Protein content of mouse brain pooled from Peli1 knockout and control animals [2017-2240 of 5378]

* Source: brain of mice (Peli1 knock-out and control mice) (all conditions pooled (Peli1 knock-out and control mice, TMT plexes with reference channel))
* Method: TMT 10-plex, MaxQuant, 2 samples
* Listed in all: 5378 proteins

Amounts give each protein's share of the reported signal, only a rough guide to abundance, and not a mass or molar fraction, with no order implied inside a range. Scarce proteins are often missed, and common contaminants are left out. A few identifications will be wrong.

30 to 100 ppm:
symbol	accession	name
Abhd6	Q8R2Y0	Monoacylglycerol lipase ABHD6
Acad8	Q9D7B6	Isobutyryl-CoA dehydrogenase, mitochondrial
Acin1	Q9JIX8	Apoptotic chromatin condensation inducer in the nucleus
Acy1	Q99JW2	Aminoacylase-1
Adsl	P54822	Adenylosuccinate lyase
Ahsg	P29699	Alpha-2-HS-glycoprotein
Akr1e2	Q9DCT1	1,5-anhydro-D-fructose reductase
Anp32b	Q9EST5	Acidic leucine-rich nuclear phosphoprotein 32 family member B
Apeh	Q8R146	Acylamino-acid-releasing enzyme
Arl1	P61211	ADP-ribosylation factor-like protein 1
Atg3	Q9CPX6	Ubiquitin-like-conjugating enzyme ATG3
Atpaf1	Q811I0	ATP synthase mitochondrial F1 complex assembly factor 1
Bag5	Q8CI32	BAG family molecular chaperone regulator 5
Brinp1	Q920P3	BMP/retinoic acid-inducible neural-specific protein 1
Btbd17	Q9DB72	BTB/POZ domain-containing protein 17
Cacng8	Q8VHW2	Voltage-dependent calcium channel gamma-8 subunit
Camsap1	A2AHC3	Calmodulin-regulated spectrin-associated protein 1
Ccdc136	Q3TVA9	Coiled-coil domain-containing protein 136
Chmp2a	Q9DB34	Charged multivesicular body protein 2a
Cisd2	Q9CQB5	CDGSH iron-sulfur domain-containing protein 2
Clcn3	P51791	H(+)/Cl(-) exchange transporter 3
Clstn1	Q9EPL2	Calsyntenin-1
Cryl1	Q99KP3	Lambda-crystallin homolog
Ctnnd1	P30999	Catenin delta-1
Denr	Q9CQJ6	Density-regulated protein
Dip2a	Q8BWT5	Disco-interacting protein 2 homolog A
Ehd4	Q9EQP2	EH domain-containing protein 4
Eif3g	Q9Z1D1	Eukaryotic translation initiation factor 3 subunit G
Eif3i	Q9QZD9	Eukaryotic translation initiation factor 3 subunit I
Emc8	O70378	ER membrane protein complex subunit 8
Enoph1	Q8BGB7	Enolase-phosphatase E1
Epn2	Q8CHU3	Epsin-2
FAM120A	Q6A0A9	Constitutive coactivator of PPAR-gamma-like protein 1
Fis1	Q9CQ92	Mitochondrial fission 1 protein
Fkbp3	Q62446	Peptidyl-prolyl cis-trans isomerase FKBP3
Gabra3	P26049	Gamma-aminobutyric acid receptor subunit alpha-3
Gstk1	Q9DCM2	Glutathione S-transferase kappa 1
Guk1	Q64520	Guanylate kinase
Hdhd3	Q9CYW4	Haloacid dehalogenase-like hydrolase domain-containing protein 3
Hint3	Q9CPS6	Adenosine 5'-monophosphoramidase HINT3
Hnmt	Q91VF2	Histamine N-methyltransferase
Hspg2	Q05793	Basement membrane-specific heparan sulfate proteoglycan core protein
Ide	Q9JHR7	Insulin-degrading enzyme
Magohb/Magoh	Q9CQL1	Protein mago nashi homolog 2
Map1s	Q8C052	Microtubule-associated protein 1S
Map7d2	A2AG50	MAP7 domain-containing protein 2
Mccc1	Q99MR8	Methylcrotonoyl-CoA carboxylase subunit alpha, mitochondrial
Mrpl12	Q9DB15	Large ribosomal subunit protein bL12m
Nudcd3	Q8R1N4	NudC domain-containing protein 3
Nudt21	Q9CQF3	Cleavage and polyadenylation specificity factor subunit 5
Pcp4	P63054	Calmodulin regulator protein PCP4
Pdap1	Q3UHX2	28 kDa heat- and acid-stable phosphoprotein
Phpt1	Q9DAK9	14 kDa phosphohistidine phosphatase
Pik3r4	Q8VD65	Phosphoinositide 3-kinase regulatory subunit 4
Pkp4	Q68FH0	Plakophilin-4
Plxnd1	Q3UH93	Plexin-D1
Ppm1f	Q8CGA0	Protein phosphatase 1F
Prrt3	Q6PE13	Proline-rich transmembrane protein 3
Psme2	P97372	Proteasome activator complex subunit 2
Pten	O08586	Phosphatidylinositol 3,4,5-trisphosphate 3-phosphatase and dual-specificity protein phosphatase PTEN
Rab23	P35288	Ras-related protein Rab-23
Rap1a	P62835	Ras-related protein Rap-1A
Rasa3	Q60790	Ras GTPase-activating protein 3
Rnmt	Q9D0L8	mRNA cap guanine-N(7) methyltransferase
Rps24	P62849	Small ribosomal subunit protein eS24
Rragb	Q6NTA4	Ras-related GTP-binding protein B
S1pr1	O08530	Sphingosine 1-phosphate receptor 1
Scamp3	O35609	Secretory carrier-associated membrane protein 3
Sema7a	Q9QUR8	Semaphorin-7A
Sh3bgrl3	Q91VW3	SH3 domain-binding glutamic acid-rich-like protein 3
Slc16a1	P53986	Monocarboxylate transporter 1
Smarcc2	Q6PDG5	SWI/SNF complex subunit SMARCC2
Smc1a	Q9CU62	Structural maintenance of chromosomes protein 1A
Snrnp70	Q62376	U1 small nuclear ribonucleoprotein 70 kDa
Srp68	Q8BMA6	Signal recognition particle subunit SRP68
Srsf2	Q62093	Serine/arginine-rich splicing factor 2
Srsf4	Q8VE97	Serine/arginine-rich splicing factor 4
Tbca	P48428	Tubulin-specific chaperone A
Tmem33	Q9CR67	Transmembrane protein 33
Tmx4	Q8C0L0	Thioredoxin-related transmembrane protein 4
Trank1	Q8BV79	TPR and ankyrin repeat-containing protein 1
Trim32	Q8CH72	E3 ubiquitin-protein ligase TRIM32
Trnt1	Q8K1J6	CCA tRNA nucleotidyltransferase 1, mitochondrial
Tubb6	Q922F4	Tubulin beta-6 chain
U2af2	P26369	Splicing factor U2AF 65 kDa subunit
Uchl5	Q9WUP7	Ubiquitin carboxyl-terminal hydrolase isozyme L5
Vac14	Q80WQ2	Protein VAC14 homolog
Vipas39	Q8BGQ1	Spermatogenesis-defective protein 39 homolog
Vps11	Q91W86	Vacuolar protein sorting-associated protein 11 homolog
Wnk2	Q3UH66	Serine/threonine-protein kinase WNK2

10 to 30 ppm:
gene	accession	description
Abcb1a/Abcb1b	P21447	ATP-dependent translocase ABCB1
Ache	P21836	Acetylcholinesterase
Acot13	Q9CQR4	Acyl-coenzyme A thioesterase 13
Aimp2	Q8R010	Aminoacyl tRNA synthase complex-interacting multifunctional protein 2
Alyref	O08583	THO complex subunit 4
Ankfy1	Q810B6	Rabankyrin-5
Ankrd63	A2ARS0	Ankyrin repeat domain-containing protein 63
Ap3s1	Q9DCR2	AP-3 complex subunit sigma-1
Arfgef3	Q3UGY8	Brefeldin A-inhibited guanine nucleotide-exchange protein 3
Arhgap26	Q6ZQ82	Rho GTPase-activating protein 26
Arl6	O88848	ADP-ribosylation factor-like protein 6
Arsb	P50429	Arylsulfatase B
Atg2b	Q80XK6	Autophagy-related protein 2 homolog B
Atp9a	O70228	Probable phospholipid-transporting ATPase IIA
Atxn2l	Q7TQH0	Ataxin-2-like protein
Bri3bp	Q8BXV2	BRI3-binding protein
C1qa	P98086	Complement C1q subcomponent subunit A
Camkk1	Q8VBY2	Calcium/calmodulin-dependent protein kinase kinase 1
Capn1	O35350	Calpain-1 catalytic subunit
Capn5	O08688	Calpain-5
Capza1	P47753	F-actin-capping protein subunit alpha-1
Ccz1	Q8C1Y8	Vacuolar fusion protein CCZ1 homolog
Cetn2	Q9R1K9	Centrin-2
Chordc1	Q9D1P4	Cysteine and histidine-rich domain-containing protein 1
Cirbp	P60824	Cold-inducible RNA-binding protein
Cnn3	Q9DAW9	Calponin-3
Copg1	Q9QZE5	Coatomer subunit gamma-1
Crebbp/Ep300	P45481	Histone lysine acetyltransferase CREBBP
Cst3	P21460	Cystatin-C
Daam2	Q80U19	Disheveled-associated activator of morphogenesis 2
Dab2ip	Q3UHC7	Disabled homolog 2-interacting protein
Dgkz	Q80UP3	Diacylglycerol kinase zeta
Dmap1	Q9JI44	DNA methyltransferase 1-associated protein 1
Dmxl1	Q6PNC0	DmX-like protein 1
Dnajb2	Q9QYI5	DnaJ homolog subfamily B member 2
Dnal1	Q05A62	Dynein axonemal light chain 1
Eif3k	Q9DBZ5	Eukaryotic translation initiation factor 3 subunit K
Eipr1	Q8K0G5	EARP and GARP complex-interacting protein 1
Ergic3	Q9CQE7	Endoplasmic reticulum-Golgi intermediate compartment protein 3
F8a1	Q00558	40-kDa huntingtin-associated protein
Faf2	Q3TDN2	FAS-associated factor 2
Flad1	Q8R123	FAD synthase
Fnbp1	Q80TY0	Formin-binding protein 1
Fubp1	Q91WJ8	Far upstream element-binding protein 1
Fundc2	Q9D6K8	FUN14 domain-containing protein 2
Fyn	P39688	Tyrosine-protein kinase Fyn
Gapvd1	Q6PAR5	GTPase-activating protein and VPS9 domain-containing protein 1
Gatd1	Q8BFQ8	Glutamine amidotransferase-like class 1 domain-containing protein 1
Gclm	O09172	Glutamate--cysteine ligase regulatory subunit
Gfm1	Q8K0D5	Elongation factor G, mitochondrial
Gipc1	Q9Z0G0	PDZ domain-containing protein GIPC1
Gldc	Q91W43	Glycine dehydrogenase (decarboxylating), mitochondrial
Gpsm1	Q6IR34	G-protein-signaling modulator 1
Grin2a	P35436	Glutamate receptor ionotropic, NMDA 2A
Gucy1a1	Q9ERL9	Guanylate cyclase soluble subunit alpha-1
Habp4	Q9JKS5	Intracellular hyaluronan-binding protein 4
Hsbp1	Q9CQZ1	Heat shock factor-binding protein 1
Hsd17b11	Q9EQ06	Estradiol 17-beta-dehydrogenase 11
Hsd17b8	P50171	(3R)-3-hydroxyacyl-CoA dehydrogenase
Irgm1	Q60766	Immunity-related GTPase family M protein 1
Irgq	Q8VIM9	Immunity-related GTPase family Q protein
Iscu	Q9D7P6	Iron-sulfur cluster assembly enzyme ISCU
Itpr3	P70227	Inositol 1,4,5-trisphosphate-gated calcium channel ITPR3
Jam3	Q9D8B7	Junctional adhesion molecule C
Jup	Q02257	Junction plakoglobin
Katnal1	Q8K0T4	Katanin p60 ATPase-containing subunit A-like 1
Kcna1	P16388	Potassium voltage-gated channel subfamily A member 1
Kifap3	P70188	Kinesin-associated protein 3
Kifbp	Q6ZPU9	KIF-binding protein
Llgl1	Q80Y17	Lethal(2) giant larvae protein homolog 1
Lnpk	Q7TQ95	Endoplasmic reticulum junction formation protein lunapark
Lpgat1	Q91YX5	Acyl-CoA:lysophosphatidylglycerol acyltransferase 1
Lrrc4b	P0C192	Leucine-rich repeat-containing protein 4B
Mccc2	Q3ULD5	Methylcrotonoyl-CoA carboxylase beta chain, mitochondrial
Mcf2l	Q64096	Guanine nucleotide exchange factor DBS
Mettl26	Q9DCS2	Methyltransferase-like 26
Mon2	Q80TL7	Protein MON2 homolog
Mrpl3	Q99N95	Large ribosomal subunit protein uL3m
Mrpl39	Q9JKF7	Large ribosomal subunit protein mL39
Mt3	P28184	Metallothionein-3
Mtap	Q9CQ65	S-methyl-5'-thioadenosine phosphorylase
Myadm	O35682	Myeloid-associated differentiation marker
Mylk	Q6PDN3	Myosin light chain kinase, smooth muscle
Nck2	O55033	Cytoplasmic protein NCK2
Nrbp2	Q91V36	Nuclear receptor-binding protein 2
Nudt10/Nudt11	P0C027	Diphosphoinositol polyphosphate phosphohydrolase 3-alpha
Padi2	Q08642	Protein-arginine deiminase type-2
Pafah1b3	Q61205	Platelet-activating factor acetylhydrolase IB subunit alpha1
Paip1	Q8VE62	Polyadenylate-binding protein-interacting protein 1
Pdcd10	Q8VE70	Programmed cell death protein 10
Pdcd5	P56812	Programmed cell death protein 5
Pgs1	Q8BHF7	CDP-diacylglycerol--glycerol-3-phosphate 3-phosphatidyltransferase, mitochondrial
Plxnb1	Q8CJH3	Plexin-B1
Plxnb2	B2RXS4	Plexin-B2
Ppp2cb	P62715	Serine/threonine-protein phosphatase 2A catalytic subunit beta isoform
Ptgr2	Q8VDQ1	Prostaglandin reductase 2
Ptgr3	Q8BGC4	Prostaglandin reductase-3
Ptp4a2	O70274	Protein tyrosine phosphatase type IVA 2
Rab11fip2	G3XA57	Rab11 family-interacting protein 2
Rab11fip5	Q8R361	Rab11 family-interacting protein 5
Rab24	P35290	Ras-related protein Rab-24
Ranbp2	Q9ERU9	E3 SUMO-protein ligase RanBP2
Rasa2	P58069	Ras GTPase-activating protein 2
Rasgrp2	Q9QUG9	RAS guanyl-releasing protein 2
Rbm25	B2RY56	RNA-binding protein 25
Rimbp2	Q80U40	RIMS-binding protein 2
Rmdn3	Q3UJU9	Regulator of microtubule dynamics protein 3
Rpa1	Q8VEE4	Replication protein A 70 kDa DNA-binding subunit
Rragc	Q99K70	Ras-related GTP-binding protein C
Sar1a	P36536	Small COPII coat GTPase SAR1A
Sec13	Q9D1M0	Protein SEC13 homolog
Sgsm1	Q8BPQ7	Small G protein signaling modulator 1
Shroom2	A2ALU4	Protein Shroom2
Slc25a10	Q9QZD8	Mitochondrial dicarboxylate carrier
Slc30a9	Q5IRJ6	Proton-coupled zinc antiporter SLC30A9, mitochondrial
Slc6a9	P28571	Sodium- and chloride-dependent glycine transporter 1
Smarca5	Q91ZW3	SWI/SNF-related matrix-associated actin-dependent regulator of chromatin subfamily A member 5
Smu1	Q3UKJ7	WD40 repeat-containing protein SMU1
Snx4	Q91YJ2	Sorting nexin-4
Sort1	Q6PHU5	Sortilin
Synpr	Q8BGN8	Synaptoporin
Sytl2	Q99N50	Synaptotagmin-like protein 2
Taok1	Q5F2E8	Serine/threonine-protein kinase TAO1
Tbcd	Q8BYA0	Tubulin-specific chaperone D
Tcerg1	Q8CGF7	Transcription elongation regulator 1
Tom1	O88746	Target of Myb1 membrane trafficking protein
Tpd52	Q62393	Tumor protein D52
Tsr2	Q8C8T8	Pre-rRNA-processing protein TSR2 homolog
Txndc17	Q9CQM5	Thioredoxin domain-containing protein 17
Usp11	Q99K46	Ubiquitin carboxyl-terminal hydrolase 11
Vps33b	P59016	Vacuolar protein sorting-associated protein 33B
Wdr26	Q8C6G8	WD repeat-containing protein 26
Wipf3	P0C7L0	WAS/WASL-interacting protein family member 3
Wipi2	Q80W47	WD repeat domain phosphoinositide-interacting protein 2